Title: arf1 (ADP-ribosylation factor 1), Schizosaccharomyces pombe

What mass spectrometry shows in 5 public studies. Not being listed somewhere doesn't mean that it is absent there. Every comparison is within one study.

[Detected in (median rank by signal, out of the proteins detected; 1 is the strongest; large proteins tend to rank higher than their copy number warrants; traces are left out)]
cultured cells	#210 of 1800 (4 studies, 84 to 360)

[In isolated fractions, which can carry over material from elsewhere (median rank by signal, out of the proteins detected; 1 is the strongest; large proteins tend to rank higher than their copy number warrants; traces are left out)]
cultured cells, culture medium	#440 of 2800 (1 study)

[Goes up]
phosphate starvation for 12 h vs phosphate-replete medium — culture medium of Schizosaccharomyces pombe cells grown in defined synthetic medium for 12 h — 3.2× (n=3)